Schizosaccharomyces pombe Guanosine-diphosphatase (gdp1)

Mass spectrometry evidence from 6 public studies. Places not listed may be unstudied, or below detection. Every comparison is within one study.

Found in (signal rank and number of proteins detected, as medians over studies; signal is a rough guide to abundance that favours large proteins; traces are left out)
  cultured cells; rank 1400 of 2400 (4 studies, 690 to 1900)

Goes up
  culture medium of Schizosaccharomyces pombe cells grown in defined synthetic medium for 12 h | phosphate starvation for 12 h vs phosphate-replete medium | 2.8-fold (n=3)

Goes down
  Schizosaccharomyces pombe whole-cell lysates | phosphate-free medium for 24 h vs before starvation | 1.4-fold